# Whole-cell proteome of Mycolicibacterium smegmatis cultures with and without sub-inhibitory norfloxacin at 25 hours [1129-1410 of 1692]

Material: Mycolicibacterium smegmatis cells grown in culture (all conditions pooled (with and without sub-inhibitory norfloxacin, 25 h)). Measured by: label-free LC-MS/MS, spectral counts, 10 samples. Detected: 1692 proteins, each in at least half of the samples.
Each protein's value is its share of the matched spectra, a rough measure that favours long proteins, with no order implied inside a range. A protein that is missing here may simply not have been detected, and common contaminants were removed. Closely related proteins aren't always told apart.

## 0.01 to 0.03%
Gene name	Protein
apt	Adenine phosphoribosyltransferase
aroG	Phospho-2-dehydro-3-deoxyheptonate aldolase AroG
aroQ	3-dehydroquinate dehydratase, type II
carA	carbamoyl-phosphate synthase, small subunit
cobM	precorrin-4 C11-methyltransferase
cobU	Cobinamide kinase / cobinamide phosphate guanyltransferase
cpfC	Coproporphyrin III ferrochelatase
cwsA	Cell wall synthesis protein CwsA
derK	D-erythrulose kinase
eccA1	ESX-1 secretion system protein EccA1
ectC	ectoine synthase
egtC	Gamma-glutamyl-hercynylcysteine sulfoxide hydrolase
egtE	Probable hercynylcysteine sulfoxide lyase
fabG	3-oxoacyl-(acyl-carrier-protein) reductase
fasR	HTH-type transcriptional activator FasR
fbiD	Phosphoenolpyruvate guanylyltransferase
FdxA	putative ferredoxin FdxA
folK	2-amino-4-hydroxy-6- hydroxymethyldihydropteridine pyrophosphokinase
gatC	Aspartyl/glutamyl-tRNA(Asn/Gln) amidotransferase subunit C
glgM	Alpha-maltose-1-phosphate synthase
glmU	Bifunctional protein GlmU
hisF	Imidazole glycerol phosphate synthase subunit HisF
hisI	Phosphoribosyl-AMP cyclohydrolase
hutU	Urocanate hydratase
inhA	Enoyl-[acyl-carrier-protein] reductase [NADH]
ispF	2C-methyl-D-erythritol 2,4-cyclodiphosphate synthase
ispH	4-hydroxy-3-methylbut-2-enyl diphosphate reductase
kshA	3-ketosteroid-9-alpha-monooxygenase, oxygenase component
lepA	GTP-binding protein LepA
menB	naphthoate synthase
mfd	transcription-repair coupling factor
mimG	Chaperonin-like protein MimG
modA	molybdate ABC transporter, periplasmic molybdate-binding protein
MSMEG_0007	DUF3566 domain-containing protein
MSMEG_0033	protein phosphatase 2C
MSMEG_0042	TetR-family protein transcriptional regulator
MSMEG_0048	pyridoxamine 5'-phosphate oxidase family protein
MSMEG_0052	Uncharacterized protein
MSMEG_0078	ESX-1 secretion-associated protein EspA/EspE-like domain-containing protein
MSMEG_0080	ESX-1 secretion-associated protein EspH
MSMEG_0114	extracellular solute-binding protein, family protein 3
MSMEG_0134	virulence factor Mce family protein
MSMEG_0166	GntR-family protein transcriptional regulator
MSMEG_0221	secreted protein
MSMEG_0272	propanediol utilization protein PduA
MSMEG_0369	DUF4194 domain-containing protein
MSMEG_0371	MaoC like domain protein
MSMEG_0404	sigma associated protein
MSMEG_0408	type I modular polyketide synthase
MSMEG_0435	allophanate hydrolase subunit 2
MSMEG_0484	Formamidase
MSMEG_0539	transcriptional regulator, Crp/Fnr family protein
MSMEG_0551	ABC nitrate/sulfonate/bicarbonate transporter, ATPase subunit
MSMEG_0561	putative TetR family protein receptor protein
MSMEG_0580	Acyl-CoA thioesterase
MSMEG_0628	amidohydrolase family protein
MSMEG_0638	Conserved hypothetical proline and threonine rich protein
MSMEG_0665	sarcosine oxidase subunit beta, putative
MSMEG_0682	Mycothiol-dependent maleylpyruvate isomerase metal-binding domain-containing protein
MSMEG_0775	metallo-beta-lactamase superfamily protein
MSMEG_0779	short-chain dehydrogenase/reductase SDR
MSMEG_0833	Fis family transcriptional regulator
MSMEG_0834	tuberculin related peptide
MSMEG_0862	molybdopterin biosynthesis protein MoeA
MSMEG_0889	succinic semialdehyde dehydrogenase
MSMEG_0897	Four-carbon acid sugar kinase family protein
MSMEG_0900	eptc-inducible aldehyde dehydrogenase
MSMEG_0902	Cyclopropane-fatty-acyl-phospholipid synthase 1
MSMEG_0944	DNA binding domain, excisionase family protein
MSMEG_0964	pyridoxamine 5'-phosphate oxidase family protein
MSMEG_0970	phosphoglycerate mutase family protein
MSMEG_0982	immunogenic protein
MSMEG_0989	Uncharacterized protein
MSMEG_0991	NAD-dependent epimerase/dehydratase
MSMEG_1048	Probable enoyl-CoA hydratase EchA17
MSMEG_1053	Pyrrolo-quinoline quinone repeat domain-containing protein
MSMEG_1061	phosphohydrolase
MSMEG_1063	Uncharacterized protein
MSMEG_1066	Uncharacterized protein
MSMEG_1108	Hydrolase, alpha/beta fold family protein
MSMEG_1112	aconitate hydratase, putative
MSMEG_1136	Secreted protein
MSMEG_1138	alcohol dehydrogenase 1
MSMEG_1157	short chain dehydrogenase
MSMEG_1286	sulfatase family protein
MSMEG_1294	2-oxo-4-hydroxy-4-carboxy-5-ureidoimidazoline decarboxylase
MSMEG_1331	enoyl-CoA hydratase
MSMEG_1349	dgpf domain family protein
MSMEG_1350	cyclopropane-fatty-acyl-phospholipid synthase 1
MSMEG_1356	DinB superfamily protein
MSMEG_1370	2-deoxy-scyllo-inosamine dehydrogenase
MSMEG_1419	Mitomycin antibiotics/polyketide fumonisin biosynthesis protein
MSMEG_1480	Putative S-adenosyl-L-methionine-dependent methyltransferase MSMEG_1480/MSMEI_1444
MSMEG_1529	serine esterase, cutinase family protein
MSMEG_1550	PduH protein
MSMEG_1567	Alpha/beta hydrolase family protein
MSMEG_1577	tRNA threonylcarbamoyladenosine biosynthesis protein TsaE
MSMEG_1621	pyrimidine-specific ribonucleoside hydrolase RihA
MSMEG_1639	Uncharacterized protein
MSMEG_1683	cytosine/purine/uracil/thiamine/allantoin permease family protein
MSMEG_1695	phosphoglucomutase/phosphomannomutase
MSMEG_1736	glycerol-3-phosphate dehydrogenase 2
MSMEG_1758	Uncharacterized protein
MSMEG_1782	Oxidoreductase, short chain dehydrogenase/reductase family protein
MSMEG_1823	TIGR03089 family protein
MSMEG_1824	transcriptional regulator, LytR family protein
MSMEG_1834	phosphomannomutase/phosphoglucomutase
MSMEG_1888	Putative S-adenosyl-L-methionine-dependent methyltransferase MSMEG_1888/MSMEI_1848
MSMEG_1926	phosphoglycerate mutase family protein
MSMEG_1929	Uncharacterized protein
MSMEG_1979	antibiotic biosynthesis monooxygenase
MSMEG_1986	tartrate dehydrogenase
MSMEG_2038	Monooxygenase, flavin-binding family protein
MSMEG_2045	Monoxygenase
MSMEG_2064	two-component system response regulator
MSMEG_2068	DUF6285 domain-containing protein
MSMEG_2073	CAIB/BAIF family protein
MSMEG_2112	secreted protein
MSMEG_2163	aldehyde dehydrogenase
MSMEG_2194	MerR-family protein transcriptional regulator
MSMEG_2197	FAD-dependent oxidoreductase 2 FAD binding domain-containing protein
MSMEG_2262	
MSMEG_2396	Uncharacterized protein
MSMEG_2466	Glutaryl-CoA dehydrogenase
MSMEG_2487	4-aminobutyrate aminotransferase
MSMEG_2498	DUF3830 domain-containing protein
MSMEG_2536	3-oxoacyl-[acyl-carrier-protein] reductase
MSMEG_2553	transcriptional regulator, TetR family protein
MSMEG_2614	ElaA protein
MSMEG_2648	Sfp-type phosphopantetheinyl transferase
MSMEG_2652	iron repressor protein
MSMEG_2762	inositol-1-monophosphatase
MSMEG_2773	putative RNA methyltransferase
MSMEG_2787	putative riboflavin biosynthesis protein RibD
MSMEG_2868	transcriptional regulator, PadR family protein
MSMEG_2897	CASTOR ACT domain-containing protein
MSMEG_2947	polyketide cyclase
MSMEG_2988	carbon-nitrogen hydrolase family protein
MSMEG_2999	conserved protein
MSMEG_3027	conserved hypothetical protein
MSMEG_3051	guanylate kinase
MSMEG_3094	Oxidoreductase, zinc-binding dehydrogenase family protein
MSMEG_3108	ABC transporter, ATPase subunit
MSMEG_3170	conserved domain protein
MSMEG_3328	Uncharacterized protein
MSMEG_3347	nitrilase/cyanide hydratase and apolipoprotein N-acyltransferase
MSMEG_3435	ParD-like antitoxin of type II toxin-antitoxin system
MSMEG_3477	possible inv protein
MSMEG_3482	Intersectin-EH binding protein Ibp1
MSMEG_3500	Peroxide stress protein YaaA
MSMEG_3560	VOC domain-containing protein
MSMEG_3569	EthD domain-containing protein
MSMEG_3575	cytidine/deoxycytidylate deaminase, zinc-binding region
MSMEG_3602	ribose transport ATP-binding protein RbsA
MSMEG_3604	sorbitol utilization protein SOU2
MSMEG_3628	ComA operon protein 2
MSMEG_3646	transcriptional regulator, MerR family protein
MSMEG_3738	GTP-binding protein EngA
MSMEG_3846	phosphotransferase enzyme family protein
MSMEG_3851	LppI protein
MSMEG_3883	5'-3' exonuclease
MSMEG_3906	tRNA (adenine-N(1)-)-methyltransferase
MSMEG_3908	Thioesterase
MSMEG_3932	14 kDa antigen
MSMEG_4014	N-carbamoyl-L-amino acid amidohydrolase
MSMEG_4032	zinc-binding alcohol dehydrogenase
MSMEG_4042	transcriptional regulator, GntR family protein
MSMEG_4076	butyryl-CoA dehydrogenase
MSMEG_4117	2-deoxy-D-gluconate 3-dehydrogenase
MSMEG_4118	acyl-CoA dehydrogenase
MSMEG_4123	3-hydroxyisobutyrate dehydrogenase
MSMEG_4125	Oxidoreductase, short chain dehydrogenase/reductase family protein
MSMEG_4128	Methyltransferase type 12 domain-containing protein
MSMEG_4143	DUF1330 domain-containing protein
MSMEG_4162	Dihydrodipicolinate synthase family protein
MSMEG_4165	[NAD+] benzaldehyde dehydrogenase
MSMEG_4195	Uncharacterized protein
MSMEG_4262	ubiquinol-cytochrome c reductase iron-sulfur subunit
MSMEG_4265	MmpS3 protein
MSMEG_4284	TIGR01777 family protein
MSMEG_4330	short chain dehydrogenase
MSMEG_4338	possible transcriptional regulatory protein
MSMEG_4353	Uncharacterized protein
MSMEG_4399	Mucin
MSMEG_4484	putative conserved transmembrane protein
MSMEG_4487	ferric uptake regulation protein
MSMEG_4538	cysteine desulphurase, SufS
MSMEG_4650	putative oxidoreductase YisS
MSMEG_4656	sugar ABC transporter ATP-binding protein
MSMEG_4658	sugar ABC transporter substrate-binding protein
MSMEG_4661	sugar kinase, ribokinase family protein
MSMEG_4685	oxidoreductase
MSMEG_4689	DUF732 domain-containing protein
MSMEG_4742	clavaldehyde dehydrogenase
MSMEG_4752	DUF3618 domain-containing protein
MSMEG_4821	DUF1330 domain-containing protein
MSMEG_4948	Sua5/YciO/YrdC/YwlC family protein
MSMEG_5002	YhaN AAA domain-containing protein
MSMEG_5018	Adenylate and Guanylate cyclase catalytic domain protein
MSMEG_5020	acetoin(diacetyl) reductase
MSMEG_5021	alcohol dehydrogenase, zinc-containing
MSMEG_5068	Mrp protein
MSMEG_5130	Probable monoacyl phosphatidylinositol tetramannoside-binding protein LpqW
MSMEG_5136	helix-turn-helix motif
MSMEG_5148	CTP pyrophosphohydrolase
MSMEG_5172	Uncharacterized protein
MSMEG_5201	regulatory protein GntR, HTH
MSMEG_5209	Hydrolase, alpha/beta fold family protein
MSMEG_5210	Hydrolase
MSMEG_5231	Uncharacterized protein
MSMEG_5246	NAD(P)H nitroreductase acg
MSMEG_5335	Formamidase
MSMEG_5454	choloylglycine hydrolase, putative
MSMEG_5490	Exopolyphosphatase
MSMEG_5554	antar domain protein
MSMEG_5568	clavaldehyde dehydrogenase
MSMEG_5571	ABC transporter ATP-binding protein
MSMEG_5574	substrate binding protein
MSMEG_5612	amino-acid acetyltransferase
MSMEG_5616	glyoxalase/bleomycin resistance protein/dioxygenase
MSMEG_5642	acetyl-coenzyme a carboxylase carboxyl transferase
MSMEG_5645	ABC transporter domain-containing protein
MSMEG_5658	epoxide hydrolase
MSMEG_5671	YbaK/prolyl-tRNA synthetase associated region
MSMEG_5678	glyoxalase/bleomycin resistance protein/dioxygenase
MSMEG_5681	probable ferredoxin/ferredoxin--NADP reductase
MSMEG_5685	DNA-binding protein
MSMEG_5706	DNA or RNA helicase of superfamily protein II
MSMEG_5728	polysaccharide deacetylase family protein
MSMEG_5750	Uncharacterized protein
MSMEG_5784	transcriptional regulatory protein
MSMEG_5827	glyoxalase family protein
MSMEG_5829	Dyp-type peroxidase
MSMEG_5895	virulence factor mce family protein
MSMEG_5897	virulence factor mce family protein
MSMEG_5927	Uncharacterized protein
MSMEG_6003	coenzyme A transferase, subunit B
MSMEG_6078	LpqE protein
MSMEG_6092	Lsr2 protein
MSMEG_6099	probable conserved transmembrane protein rich in alanine
MSMEG_6183	serine protease
MSMEG_6190	metallo-beta-lactamase family protein
MSMEG_6201	Transglycosylase
MSMEG_6203	cysteine synthase/cystathionine beta-synthase family protein
MSMEG_6208	palmitoyl-CoA hydrolase
MSMEG_6277	cobyric acid synthase
MSMEG_6288	Transmembrane protein
MSMEG_6292	transcription elongation factor GreA
MSMEG_6309	ABC transporter, ATP-binding protein
MSMEG_6352	DUF4334 domain-containing protein
MSMEG_6354	serine esterase, cutinase family protein
MSMEG_6483	methyltransferase type 11
MSMEG_6602	oxidoreductase
MSMEG_6616	S-(hydroxymethyl)glutathione dehydrogenase
MSMEG_6662	short chain dehydrogenase
MSMEG_6663	C5-O-methyltransferase
MSMEG_6665	integral membrane protein
MSMEG_6687	aldehyde dehydrogenase, thermostable
MSMEG_6743	lactoylglutathione lyase
MSMEG_6862	putative transcription regulator
msrA	methionine-S-sulfoxide reductase
mtnP	S-methyl-5'-thioadenosine phosphorylase
nusA	transcription termination factor NusA
obg	GTPase Obg
otsA	Trehalose-6-phosphate synthase
otsB	trehalose-phosphatase
phoP	DNA-binding response regulator PhoP
ponA1	Penicillin-binding protein 1A
ppc	Phosphoenolpyruvate carboxylase
pyrF	Orotidine 5'-phosphate decarboxylase
rph	Ribonuclease PH
rplP	Large ribosomal subunit protein uL16
rpmB	ribosomal protein L28
rpsS	Small ribosomal subunit protein uS19
sdaA	L-serine ammonia-lyase
selA	L-seryl-tRNA selenium transferase
tatA	Sec-independent protein translocase protein TatA
thiO	glycine oxidase ThiO
translocase	
truB	tRNA pseudouridine synthase B
tsaD	tRNA N6-adenosine threonylcarbamoyltransferase
yajC	preprotein translocase, YajC subunit